== Protein content of whole mouse cornea from epithelial Atg7 knockout and control mice (rows 1–375 of 1126) ==

Whole corneas were taken from mice in which the autophagy gene Atg7 was deleted from keratin 14-expressing epithelial cells (floxed Atg7 with K14-Cre), and from Cre-negative littermate controls. ATG7 is the E1-like enzyme that activates LC3 and ATG12 and is required for canonical autophagosome formation. Here samples from both genotypes are pooled to describe what the cornea contains overall.

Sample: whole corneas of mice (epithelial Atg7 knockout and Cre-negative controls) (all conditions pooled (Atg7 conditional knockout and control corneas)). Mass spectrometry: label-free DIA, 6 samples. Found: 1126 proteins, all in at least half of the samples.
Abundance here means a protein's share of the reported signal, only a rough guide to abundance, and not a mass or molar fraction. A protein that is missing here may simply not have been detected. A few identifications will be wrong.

Col1a1, Collagen alpha-1(I) chain [P11087] [210000 ppm]
Col1a2, Collagen alpha-2(I) chain [Q01149] [120000 ppm]
Tkt, Transketolase [P40142] [44000 ppm]
Aldh3a1, Aldehyde dehydrogenase, dimeric NADP-preferring [P47739] [43000 ppm]
Krt5, Keratin, type II cytoskeletal 5 [Q922U2] [36000 ppm]
Krt12, Keratin, type I cytoskeletal 12 [Q64291] [31000 ppm]
H2bc7/H2bc14/H2bc3/…, Histone H2B type 1-F/J/L [P10853] [23000 ppm]
Col6a2, Collagen alpha-2(VI) chain [Q02788] [23000 ppm]
H2az1/H2az2, Histone H2A.Z [P0C0S6] [21000 ppm]
Col6a1, Collagen alpha-1(VI) chain [Q04857] [14000 ppm]
Krt15, Keratin, type I cytoskeletal 15 [Q61414] [14000 ppm]
H4c1, Histone H4 [P62806] [14000 ppm]
Col12a1, Collagen alpha-1(XII) chain [Q60847] [14000 ppm]
Tgfbi, Transforming growth factor-beta-induced protein ig-h3 [P82198] [13000 ppm]
Bgn, Biglycan [P28653] [12000 ppm]
Gsto1, Glutathione S-transferase omega-1 [O09131] [9200 ppm]
Alb, Albumin [P07724] [8700 ppm]
Dcn, Decorin [P28654] [8400 ppm]
Eef1a1, Elongation factor 1-alpha 1 [P10126] [8200 ppm]
Col5a2, Collagen alpha-2(V) chain [Q3U962] [8100 ppm]
Kera, Keratocan [O35367] [8000 ppm]
Lum, Lumican [P51885] [6500 ppm]
A2m, Alpha-2-macroglobulin-P [Q6GQT1] [6200 ppm]
Gsta4, Glutathione S-transferase A4 [P24472] [6000 ppm]
Sfn, 14-3-3 protein sigma [O70456] [5800 ppm]
Col5a1, Collagen alpha-1(V) chain [O88207] [5700 ppm]
Krt6a, Keratin, type II cytoskeletal 6A [P50446] [5000 ppm]
Actb/Actg1, Actin, cytoplasmic 1 [P60710] [5000 ppm]
Anxa2, Annexin A2 [P07356] [4900 ppm]
Gapdh, Glyceraldehyde-3-phosphate dehydrogenase [P16858] [3500 ppm]
Slc25a4, ADP/ATP translocase 1 [P48962] [3100 ppm]
H1-1, Histone H1.1 [P43275] [3000 ppm]
Hspa8, Heat shock cognate 71 kDa protein [P63017] [3000 ppm]
Ogn, Mimecan [Q62000] [2900 ppm]
Thbs4, Thrombospondin-4 [Q9Z1T2] [2900 ppm]
Fmod, Fibromodulin [P50608] [2700 ppm]
Adh1, Alcohol dehydrogenase 1 [P00329] [2700 ppm]
H3-5/H3c1/H3c2/…, Histone H3.3C [P02301] [2600 ppm]
Ubb/Ubc/Rps27a/…, Polyubiquitin-B [P0CG49] [2600 ppm]
H1-5, Histone H1.5 [P43276] [2500 ppm]
Fbln5, Fibulin-5 [Q9WVH9] [2200 ppm]
Ldha, L-lactate dehydrogenase A chain [P06151] [2200 ppm]
Krt13, Keratin, type I cytoskeletal 13 [P08730] [2200 ppm]
Rps3a, Small ribosomal subunit protein eS1 [P97351] [2200 ppm]
Anxa5, Annexin A5 [P48036] [2100 ppm]
Tpi1, Triosephosphate isomerase [P17751] [2000 ppm]
Dpt, Dermatopontin [Q9QZZ6] [2000 ppm]
Adh7, All-trans-retinol dehydrogenase [NAD(+)] ADH7 [Q64437] [2000 ppm]
Anxa1, Annexin A1 [P10107] [2000 ppm]
Tf, Serotransferrin [Q921I1] [1800 ppm]
Atp5f1b, ATP synthase F(1) complex catalytic subunit beta, mitochondrial [P56480] [1800 ppm]
Pkm, Pyruvate kinase PKM [P52480] [1800 ppm]
Hspa1b/Hspa1a, Heat shock 70 kDa protein 1B [P17879] [1800 ppm]
Serpina1d, Alpha-1-antitrypsin 1-4 [Q00897] [1700 ppm]
Vim, Vimentin [P20152] [1700 ppm]
Krt6b, Keratin, type II cytoskeletal 6B [Q9Z331] [1700 ppm]
Col11a1, Collagen alpha-1(XI) chain [Q61245] [1600 ppm]
Prdx6, Peroxiredoxin-6 [O08709] [1500 ppm]
Krt14, Keratin, type I cytoskeletal 14 [Q61781] [1300 ppm]
Col3a1, Collagen alpha-1(III) chain [P08121] [1300 ppm]
Ywhag, 14-3-3 protein gamma [P61982] [1300 ppm]
Prelp, Prolargin [Q9JK53] [1200 ppm]
Atp5f1a, ATP synthase F(1) complex subunit alpha, mitochondrial [Q03265] [1200 ppm]
Fbn1, Fibrillin-1 [Q61554] [1200 ppm]
Tuba1b/Tuba1a/Tuba1c, Tubulin alpha-1B chain [P05213] [1100 ppm]
Hsp90ab1, Heat shock protein HSP 90-beta [P11499] [1100 ppm]
Eef2, Elongation factor 2 [P58252] [1100 ppm]
H2ac4/H2ac6/H2ac7/…, Histone H2A type 1-B [C0HKE1] [1100 ppm]
C3, Complement C3 [P01027] [1100 ppm]
Gsn, Gelsolin [P13020] [1100 ppm]
Actn4, Alpha-actinin-4 [P57780] [1000 ppm]
Dsp, Desmoplakin [E9Q557] [1000 ppm]
Dld, Dihydrolipoyl dehydrogenase, mitochondrial [O08749] [1000 ppm]
Ywhaz, 14-3-3 protein zeta/delta [P63101] [990 ppm]
Ptgr1, Prostaglandin reductase 1 [Q91YR9] [940 ppm]
Hsp90b1, Endoplasmin [P08113] [930 ppm]
Aqp1, Aquaporin-1 [Q02013] [910 ppm]
Lmna, Prelamin-A/C [P48678] [890 ppm]
Efemp1, EGF-containing fibulin-like extracellular matrix protein 1 [Q8BPB5] [890 ppm]
Hspa5, Endoplasmic reticulum chaperone BiP [P20029] [880 ppm]
Slc25a5, ADP/ATP translocase 2 [P51881] [860 ppm]
Mamdc2, MAM domain-containing protein 2 [Q8CG85] [850 ppm]
Hnrnpk, Heterogeneous nuclear ribonucleoprotein K [P61979] [840 ppm]
Eno1, Alpha-enolase [P17182] [830 ppm]
Tubb4b, Tubulin beta-4B chain [P68372] [830 ppm]
Myh9, Myosin-9 [Q8VDD5] [820 ppm]
Eif4a1, Eukaryotic initiation factor 4A-I [P60843] [800 ppm]
Mdh1, Malate dehydrogenase, cytoplasmic [P14152] [790 ppm]
Rab10, Ras-related protein Rab-10 [P61027] [760 ppm]
H1-0, Histone H1.0 [P10922] [760 ppm]
Ywhae, 14-3-3 protein epsilon [P62259] [750 ppm]
Crygc, Gamma-crystallin C [Q61597] [740 ppm]
Ezr, Ezrin [P26040] [730 ppm]
Krt19, Keratin, type I cytoskeletal 19 [P19001] [730 ppm]
Ces1d, Carboxylesterase 1D [Q8VCT4] [720 ppm]
Ca3, Carbonic anhydrase 3 [P16015] [720 ppm]
Vat1, Synaptic vesicle membrane protein VAT-1 homolog [Q62465] [720 ppm]
Plec, Plectin [Q9QXS1] [710 ppm]
Tgm2, Protein-glutamine gamma-glutamyltransferase 2 [P21981] [700 ppm]
Tpm3, Tropomyosin alpha-3 chain [P21107] [690 ppm]
Jup, Junction plakoglobin [Q02257] [690 ppm]
Ppia, Peptidyl-prolyl cis-trans isomerase A [P17742] [690 ppm]
Rps13, Small ribosomal subunit protein uS15 [P62301] [690 ppm]
Got1, Aspartate aminotransferase, cytoplasmic [P05201] [680 ppm]
Rps25, Small ribosomal subunit protein eS25 [P62852] [680 ppm]
Rpl17, Large ribosomal subunit protein uL22 [Q9CPR4] [670 ppm]
Rps11, Small ribosomal subunit protein uS17 [P62281] [670 ppm]
Pgk1, Phosphoglycerate kinase 1 [P09411] [670 ppm]
Ckm, Creatine kinase M-type [P07310] [670 ppm]
Rpl27, Large ribosomal subunit protein eL27 [P61358] [660 ppm]
Hnrnpu, Heterogeneous nuclear ribonucleoprotein U [Q8VEK3] [650 ppm]
Rack1, Small ribosomal subunit protein RACK1 [P68040] [650 ppm]
Lmnb1, Lamin-B1 [P14733] [640 ppm]
Gsta2, Glutathione S-transferase A2 [P10648] [640 ppm]
Tuba4a, Tubulin alpha-4A chain [P68368] [630 ppm]
Ephx1, Epoxide hydrolase 1 [Q9D379] [630 ppm]
Upk3bl1, Uroplakin-3b-like protein 1 [Q9D701] [630 ppm]
Rps3, Small ribosomal subunit protein uS3 [P62908] [610 ppm]
Ncl, Nucleolin [P09405] [600 ppm]
Tpm2, Tropomyosin beta chain [P58774] [600 ppm]
Rbp2, Retinol-binding protein 2 [Q08652] [600 ppm]
Acta1, Actin, alpha skeletal muscle [P68134] [600 ppm]
Gdi2, Rab GDP dissociation inhibitor beta [Q61598] [600 ppm]
Aldh1a1, Aldehyde dehydrogenase 1A1 [P24549] [600 ppm]
Rpl8, Large ribosomal subunit protein uL2 [P62918] [590 ppm]
Gnb1, Guanine nucleotide-binding protein G(I)/G(S)/G(T) subunit beta-1 [P62874] [590 ppm]
Sag, S-arrestin [P20443] [590 ppm]
Rpl11, Large ribosomal subunit protein uL5 [Q9CXW4] [590 ppm]
Calr, Calreticulin [P14211] [580 ppm]
Pygl, Glycogen phosphorylase, liver form [Q9ET01] [580 ppm]
Pdia3, Protein disulfide-isomerase A3 [P27773] [570 ppm]
Prdx1, Peroxiredoxin-1 [P35700] [560 ppm]
Cbr2, Carbonyl reductase [NADPH] 2 [P08074] [560 ppm]
Angptl7, Angiopoietin-related protein 7 [Q8R1Q3] [560 ppm]
Rpl10a, Large ribosomal subunit protein uL1 [P53026] [550 ppm]
Rps4x, Small ribosomal subunit protein eS4 [P62702] [540 ppm]
Ran, GTP-binding nuclear protein Ran [P62827] [540 ppm]
Evpl, Envoplakin [Q9D952] [520 ppm]
Prdx5, Peroxiredoxin-5, mitochondrial [P99029] [520 ppm]
Cotl1, Coactosin-like protein [Q9CQI6] [520 ppm]
Vcp, Transitional endoplasmic reticulum ATPase [Q01853] [510 ppm]
Rps20, Small ribosomal subunit protein uS10 [P60867] [510 ppm]
Mgarp, Protein MGARP [Q8VI64] [500 ppm]
Akr1b1, Aldo-keto reductase family 1 member B1 [P45376] [500 ppm]
Rpl30, Large ribosomal subunit protein eL30 [P62889] [500 ppm]
Aebp1, Adipocyte enhancer-binding protein 1 [Q640N1] [490 ppm]
Ppl, Periplakin [Q9R269] [490 ppm]
Dsc2, Desmocollin-2 [P55292] [480 ppm]
Gyg1, Glycogenin-1 [Q9R062] [480 ppm]
Canx, Calnexin [P35564] [480 ppm]
Rps18, Small ribosomal subunit protein uS13 [P62270] [470 ppm]
Capg, Macrophage-capping protein [P24452] [460 ppm]
Anxa8, Annexin A8 [O35640] [460 ppm]
Pgd, 6-phosphogluconate dehydrogenase, decarboxylating [Q9DCD0] [460 ppm]
Rpl31, Large ribosomal subunit protein eL31 [P62900] [460 ppm]
Eef1g, Elongation factor 1-gamma [Q9D8N0] [460 ppm]
Copa, Coatomer subunit alpha [Q8CIE6] [460 ppm]
Npm1, Nucleophosmin [Q61937] [450 ppm]
Sfpq, Splicing factor, proline- and glutamine-rich [Q8VIJ6] [450 ppm]
Rpl7a, Large ribosomal subunit protein eL8 [P12970] [440 ppm]
Vdac1, Non-selective voltage-gated ion channel VDAC1 [Q60932] [440 ppm]
Sptan1, Spectrin alpha chain, non-erythrocytic 1 [P16546] [430 ppm]
Rab11b, Ras-related protein Rab-11B [P46638] [430 ppm]
Hnrnpa3, Heterogeneous nuclear ribonucleoprotein A3 [Q8BG05] [430 ppm]
Wdr1, WD repeat-containing protein 1 [O88342] [420 ppm]
Olfml3, Olfactomedin-like protein 3 [Q8BK62] [420 ppm]
Hspb1, Heat shock protein beta-1 [P14602] [420 ppm]
G6pdx, Glucose-6-phosphate 1-dehydrogenase X [Q00612] [420 ppm]
Hnrnpc, Heterogeneous nuclear ribonucleoproteins C1/C2 [Q9Z204] [420 ppm]
Rps16, Small ribosomal subunit protein uS9 [P14131] [410 ppm]
Macroh2a1, Core histone macro-H2A.1 [Q9QZQ8] [410 ppm]
Rac3/Rac1/Rac2, Ras-related C3 botulinum toxin substrate 3 [P60764] [410 ppm]
Myh14, Myosin-14 [Q6URW6] [400 ppm]
Atp1a1, Sodium/potassium-transporting ATPase subunit alpha-1 [Q8VDN2] [400 ppm]
Hspg2, Basement membrane-specific heparan sulfate proteoglycan core protein [Q05793] [400 ppm]
Scin, Scinderin [Q60604] [400 ppm]
Rps15a, Small ribosomal subunit protein uS8 [P62245] [400 ppm]
Ckmt1, Creatine kinase U-type, mitochondrial [P30275] [400 ppm]
Cltc, Clathrin heavy chain 1 [Q68FD5] [400 ppm]
Ppib, Peptidyl-prolyl cis-trans isomerase B [P24369] [400 ppm]
Rpl6, Large ribosomal subunit protein eL6 [P47911] [390 ppm]
Rpl26, Large ribosomal subunit protein uL24 [P61255] [390 ppm]
Ass1, Argininosuccinate synthase [P16460] [390 ppm]
Rpl38, Large ribosomal subunit protein eL38 [Q9JJI8] [390 ppm]
Serpinb5, Serpin B5 [P70124] [390 ppm]
Aldoa, Fructose-bisphosphate aldolase A [P05064] [380 ppm]
Anp32a, Acidic leucine-rich nuclear phosphoprotein 32 family member A [O35381] [380 ppm]
Oat, Ornithine aminotransferase, mitochondrial [P29758] [370 ppm]
Rpl4, Large ribosomal subunit protein uL4 [Q9D8E6] [370 ppm]
Fn1, Fibronectin [P11276] [370 ppm]
Scel, Sciellin [Q9EQG3] [370 ppm]
Rpl28, Large ribosomal subunit protein eL28 [P41105] [370 ppm]
Capn1, Calpain-1 catalytic subunit [O35350] [370 ppm]
Prdx2, Peroxiredoxin-2 [Q61171] [370 ppm]
Got2, Aspartate aminotransferase, mitochondrial [P05202] [360 ppm]
Col7a1, Collagen alpha-1(VII) chain [Q63870] [350 ppm]
Trim29, Tripartite motif-containing protein 29 [Q8R2Q0] [350 ppm]
Atp2a2, Sarcoplasmic/endoplasmic reticulum calcium ATPase 2 [O55143] [350 ppm]
Gstm1, Glutathione S-transferase Mu 1 [P10649] [350 ppm]
Krt42, Keratin, type I cytoskeletal 42 [Q6IFX2] [350 ppm]
Anxa6, Annexin A6 [P14824] [350 ppm]
Psma4, Proteasome subunit alpha type-4 [Q9R1P0] [340 ppm]
Vdac2, Non-selective voltage-gated ion channel VDAC2 [Q60930] [340 ppm]
Hsf1, Heat shock factor protein 1 [P38532] [340 ppm]
P4hb, Protein disulfide-isomerase [P09103] [340 ppm]
Rps19, Small ribosomal subunit protein eS19 [Q9CZX8] [340 ppm]
Rab5a, Ras-related protein Rab-5A [Q9CQD1] [340 ppm]
Pdxk, Pyridoxal kinase [Q8K183] [330 ppm]
Pdlim5, PDZ and LIM domain protein 5 [Q8CI51] [330 ppm]
Col14a1, Collagen alpha-1(XIV) chain [Q80X19] [330 ppm]
Actr1a, Alpha-centractin [P61164] [330 ppm]
Rps9, Small ribosomal subunit protein uS4 [Q6ZWN5] [330 ppm]
Cdc42, Cell division control protein 42 homolog [P60766] [320 ppm]
Capza1, F-actin-capping protein subunit alpha-1 [P47753] [320 ppm]
Rpl23a, Large ribosomal subunit protein uL23 [P62751] [320 ppm]
Gpi, Glucose-6-phosphate isomerase [P06745] [320 ppm]
Serpina3k, Serine protease inhibitor A3K [P07759] [320 ppm]
Psma1, Proteasome subunit alpha type-1 [Q9R1P4] [320 ppm]
Rpl27a, Large ribosomal subunit protein uL15 [P14115] [320 ppm]
Rplp0, Large ribosomal subunit protein uL10 [P14869] [310 ppm]
Erlin2, Erlin-2 [Q8BFZ9] [310 ppm]
Eno3, Beta-enolase [P21550] [310 ppm]
Ckap4, Cytoskeleton-associated protein 4 [Q8BMK4] [310 ppm]
Arpc4, Actin-related protein 2/3 complex subunit 4 [P59999] [300 ppm]
Tmed10, Transmembrane emp24 domain-containing protein 10 [Q9D1D4] [300 ppm]
Krt4, Keratin, type II cytoskeletal 4 [P07744] [300 ppm]
Rps7, Small ribosomal subunit protein eS7 [P62082] [300 ppm]
Idh1, Isocitrate dehydrogenase [NADP] cytoplasmic [O88844] [300 ppm]
Gsta3, Glutathione S-transferase A3 [P30115] [300 ppm]
Serpinf1, Pigment epithelium-derived factor [P97298] [300 ppm]
Aldh2, Aldehyde dehydrogenase, mitochondrial [P47738] [290 ppm]
Psma7, Proteasome subunit alpha type-7 [Q9Z2U0] [290 ppm]
Pabpc1, Polyadenylate-binding protein 1 [P29341] [290 ppm]
Cap1, Adenylyl cyclase-associated protein 1 [P40124] [290 ppm]
Ddx5, Probable ATP-dependent RNA helicase DDX5 [Q61656] [290 ppm]
Coro1c, Coronin-1C [Q9WUM4] [290 ppm]
Hsp90aa1, Heat shock protein HSP 90-alpha [P07901] [290 ppm]
Fam169a, Soluble lamin-associated protein of 75 kDa [Q5XG69] [290 ppm]
Nme2, Nucleoside diphosphate kinase B [Q01768] [290 ppm]
Pa2g4, Proliferation-associated protein 2G4 [P50580] [280 ppm]
Fabp5, Fatty acid-binding protein 5 [Q05816] [280 ppm]
Serpinb6, Serpin B6 [Q60854] [280 ppm]
Sptbn1, Spectrin beta chain, non-erythrocytic 1 [Q62261] [280 ppm]
Lamp2, Lysosome-associated membrane glycoprotein 2 [P17047] [280 ppm]
Ahcy, Adenosylhomocysteinase [P50247] [280 ppm]
Rpl5, Large ribosomal subunit protein uL18 [P47962] [280 ppm]
Taldo1, Transaldolase [Q93092] [270 ppm]
Rab1a, Ras-related protein Rab-1A [P62821] [270 ppm]
Arpc2, Actin-related protein 2/3 complex subunit 2 [Q9CVB6] [270 ppm]
Rps8, Small ribosomal subunit protein eS8 [P62242] [270 ppm]
Srpx, Sushi-repeat-containing protein SRPX [Q9R0M3] [270 ppm]
Ctnna1, Catenin alpha-1 [P26231] [270 ppm]
Rpsa, Small ribosomal subunit protein uS2 [P14206] [260 ppm]
Ddx39b, Spliceosome RNA helicase Ddx39b [Q9Z1N5] [260 ppm]
Ganab, Neutral alpha-glucosidase AB [Q8BHN3] [260 ppm]
Cyb5r3, NADH-cytochrome b5 reductase 3 [Q9DCN2] [260 ppm]
Ighg2b, Immunoglobulin heavy constant gamma 2B [P01867] [260 ppm]
Park7, Parkinson disease protein 7 homolog [Q99LX0] [260 ppm]
Rab14, Ras-related protein Rab-14 [Q91V41] [260 ppm]
Rpl23, Large ribosomal subunit protein uL14 [P62830] [250 ppm]
Hacd2, Very-long-chain (3R)-3-hydroxyacyl-CoA dehydratase 2 [Q9D3B1] [250 ppm]
Anxa4, Annexin A4 [P97429] [250 ppm]
Col17a1, Collagen alpha-1(XVII) chain [Q07563] [250 ppm]
Sec61a1, Protein transport protein Sec61 subunit alpha isoform 1 [P61620] [250 ppm]
Rab7a, Ras-related protein Rab-7a [P51150] [250 ppm]
Rho, Rhodopsin [P15409] [250 ppm]
Hdgf, Hepatoma-derived growth factor [P51859] [250 ppm]
Cttn, Src substrate cortactin [Q60598] [250 ppm]
Adh5, Alcohol dehydrogenase class-3 [P28474] [240 ppm]
Usp5, Ubiquitin carboxyl-terminal hydrolase 5 [P56399] [240 ppm]
Txn, Thioredoxin [P10639] [240 ppm]
Cct4, T-complex protein 1 subunit delta [P80315] [240 ppm]
Rpl15, Large ribosomal subunit protein eL15 [Q9CZM2] [240 ppm]
Cct3, T-complex protein 1 subunit gamma [P80318] [240 ppm]
Cryaa, Alpha-crystallin A chain [P24622] [240 ppm]
Dync1h1, Cytoplasmic dynein 1 heavy chain 1 [Q9JHU4] [240 ppm]
Rnh1, Ribonuclease inhibitor [Q91VI7] [240 ppm]
Mdh2, Malate dehydrogenase, mitochondrial [P08249] [230 ppm]
Hpx, Hemopexin [Q91X72] [230 ppm]
Cct8, T-complex protein 1 subunit theta [P42932] [230 ppm]
Iqgap1, Ras GTPase-activating-like protein IQGAP1 [Q9JKF1] [230 ppm]
P03987, Ig gamma-3 chain C region [230 ppm]
Tnc, Tenascin [Q80YX1] [230 ppm]
Dsg1a, Desmoglein-1-alpha [Q61495] [230 ppm]
Pdia4, Protein disulfide-isomerase A4 [P08003] [230 ppm]
Cpne3, Copine-3 [Q8BT60] [230 ppm]
Vcl, Vinculin [Q64727] [220 ppm]
Serbp1, SERPINE1 mRNA-binding protein 1 [Q9CY58] [220 ppm]
Uba1, Ubiquitin-like modifier-activating enzyme 1 [Q02053] [220 ppm]
Cs, Citrate synthase, mitochondrial [Q9CZU6] [220 ppm]
Lama3, Laminin subunit alpha-3 [Q61789] [220 ppm]
Tecr, Very-long-chain enoyl-CoA reductase [Q9CY27] [220 ppm]
Znf185, Zinc finger protein 185 [Q62394] [220 ppm]
Cct6a, T-complex protein 1 subunit zeta [P80317] [220 ppm]
Cd9, CD9 antigen [P40240] [220 ppm]
Rab3d, Ras-related protein Rab-3D [P35276] [220 ppm]
Eef1d, Elongation factor 1-delta [P57776] [210 ppm]
Oxct1, Succinyl-CoA:3-ketoacid coenzyme A transferase 1, mitochondrial [Q9D0K2] [210 ppm]
Pkp1, Plakophilin-1 [P97350] [210 ppm]
Cbr1, Carbonyl reductase [NADPH] 1 [P48758] [210 ppm]
Rap1a/Rap1b, Ras-related protein Rap-1A [P62835] [210 ppm]
Hspd1, 60 kDa heat shock protein, mitochondrial [P63038] [210 ppm]
Hnrnpf, Heterogeneous nuclear ribonucleoprotein F [Q9Z2X1] [210 ppm]
Atp5f1c, ATP synthase F(1) complex subunit gamma, mitochondrial [Q91VR2] [210 ppm]
Pygb, Glycogen phosphorylase, brain form [Q8CI94] [210 ppm]
Col2a1, Collagen alpha-1(II) chain [P28481] [210 ppm]
Aco2, Aconitate hydratase, mitochondrial [Q99KI0] [200 ppm]
Nccrp1, F-box only protein 50 [G3X9C2] [200 ppm]
Ppa1, Inorganic pyrophosphatase [Q9D819] [200 ppm]
G3bp1, Ras GTPase-activating protein-binding protein 1 [P97855] [200 ppm]
Chmp2a, Charged multivesicular body protein 2a [Q9DB34] [200 ppm]
Anxa7, Annexin A7 [Q07076] [200 ppm]
Apoe, Apolipoprotein E [P08226] [200 ppm]
Tpm4, Tropomyosin alpha-4 chain [Q6IRU2] [200 ppm]
Npepps, Puromycin-sensitive aminopeptidase [Q11011] [200 ppm]
Slc25a3, Solute carrier family 25 member 3 [Q8VEM8] [200 ppm]
Rpn2, Dolichyl-diphosphooligosaccharide--protein glycosyltransferase subunit 2 [Q9DBG6] [200 ppm]
Arf5, ADP-ribosylation factor 5 [P84084] [200 ppm]
Pcbp1, Poly(rC)-binding protein 1 [P60335] [200 ppm]
Capn2, Calpain-2 catalytic subunit [O08529] [200 ppm]
Suclg1, Succinate--CoA ligase [ADP/GDP-forming] subunit alpha, mitochondrial [Q9WUM5] [190 ppm]
Psma2, Proteasome subunit alpha type-2 [P49722] [190 ppm]
Hnrnpl, Heterogeneous nuclear ribonucleoprotein L [Q8R081] [190 ppm]
Ugt1a6, UDP-glucuronosyltransferase 1A6 [Q64435] [190 ppm]
Dlat, Dihydrolipoyllysine-residue acetyltransferase component of pyruvate dehydrogenase complex, mitochondrial [Q8BMF4] [190 ppm]
Pls3, Plastin-3 [Q99K51] [190 ppm]
Nid1, Nidogen-1 [P10493] [190 ppm]
Ube2n, Ubiquitin-conjugating enzyme E2 N [P61089] [190 ppm]
Serpinc1, Antithrombin-III [P32261] [190 ppm]
Rab8a, Ras-related protein Rab-8A [P55258] [190 ppm]
Ncam1, Neural cell adhesion molecule 1 [P13595] [190 ppm]
Cyp2f2, Cytochrome P450 2F2 [P33267] [190 ppm]
Vps35, Vacuolar protein sorting-associated protein 35 [Q9EQH3] [190 ppm]
Actr3, Actin-related protein 3 [Q99JY9] [190 ppm]
Cct2, T-complex protein 1 subunit beta [P80314] [190 ppm]
Hnrnpa2b1, Heterogeneous nuclear ribonucleoproteins A2/B1 [O88569] [180 ppm]
Akr1b7, Aldo-keto reductase family 1 member B7 [P21300] [180 ppm]
Dars1, Aspartate--tRNA ligase, cytoplasmic [Q922B2] [180 ppm]
Tardbp, TAR DNA-binding protein 43 [Q921F2] [180 ppm]
Metap2, Methionine aminopeptidase 2 [O08663] [180 ppm]
Etfb, Electron transfer flavoprotein subunit beta [Q9DCW4] [180 ppm]
Fbln1, Fibulin-1 [Q08879] [180 ppm]
Tmem109, Voltage-gated monoatomic cation channel TMEM109 [Q3UBX0] [180 ppm]
Dpysl2, Dihydropyrimidinase-related protein 2 [O08553] [180 ppm]
Crybb2, Beta-crystallin B2 [P62696] [180 ppm]
Dpysl3, Dihydropyrimidinase-related protein 3 [Q62188] [180 ppm]
Ppp2r1a, Serine/threonine-protein phosphatase 2A 65 kDa regulatory subunit A alpha isoform [Q76MZ3] [180 ppm]
Hmga1, High mobility group protein HMG-I/HMG-Y [P17095] [180 ppm]
Arhgap1, Rho GTPase-activating protein 1 [Q5FWK3] [180 ppm]
Acat2, Acetyl-CoA acetyltransferase, cytosolic [Q8CAY6] [180 ppm]
Septin7, Septin-7 [O55131] [170 ppm]
Emilin1, EMILIN-1 [Q99K41] [170 ppm]
Arhgdia, Rho GDP-dissociation inhibitor 1 [Q99PT1] [170 ppm]
Cfl1, Cofilin-1 [P18760] [170 ppm]
Cast, Calpastatin [P51125] [170 ppm]
Eif3b, Eukaryotic translation initiation factor 3 subunit B [Q8JZQ9] [170 ppm]
Cct7, T-complex protein 1 subunit eta [P80313] [170 ppm]
Rpl7, Large ribosomal subunit protein uL30 [P14148] [170 ppm]
Glud1, Glutamate dehydrogenase 1, mitochondrial [P26443] [170 ppm]
Acly, ATP-citrate synthase [Q91V92] [170 ppm]
Clic1, Chloride intracellular channel protein 1 [Q9Z1Q5] [170 ppm]
Prkcsh, Glucosidase 2 subunit beta [O08795] [170 ppm]
Tcp1, T-complex protein 1 subunit alpha [P11983] [170 ppm]
Clec11a, C-type lectin domain family 11 member A [O88200] [170 ppm]
Thbs1, Thrombospondin-1 [P35441] [170 ppm]
Rbp1, Retinol-binding protein 1 [Q00915] [170 ppm]
Pygm, Glycogen phosphorylase, muscle form [Q9WUB3] [170 ppm]
Acad9, Complex I assembly factor ACAD9, mitochondrial [Q8JZN5] [170 ppm]
Pdcd6ip, Programmed cell death 6-interacting protein [Q9WU78] [170 ppm]
Krt17, Keratin, type I cytoskeletal 17 [Q9QWL7] [160 ppm]
Coro1b, Coronin-1B [Q9WUM3] [160 ppm]
Ybx3, Y-box-binding protein 3 [Q9JKB3] [160 ppm]
Hadha, Trifunctional enzyme subunit alpha, mitochondrial [Q8BMS1] [160 ppm]
Atp5pb, ATP synthase peripheral stalk subunit b, mitochondrial [Q9CQQ7] [160 ppm]
Ptbp1, Polypyrimidine tract-binding protein 1 [P17225] [160 ppm]

Values are each protein's share of the total signal, not absolute amounts. Collagen I dominates the list, with collagens V and VI also prominent, alongside the stromal proteoglycans keratocan, lumican, decorin, biglycan and mimecan, reflecting the collagen-rich stroma. Transketolase and ALDH3A1, the abundant corneal 'crystallin' enzymes, rank near the top, alongside the corneal epithelial keratin Krt12 and basal keratins Krt5 and Krt15. Albumin and alpha-2-macroglobulin are likely carried over from blood or tear fluid at the limbus, and the list mixes both genotypes.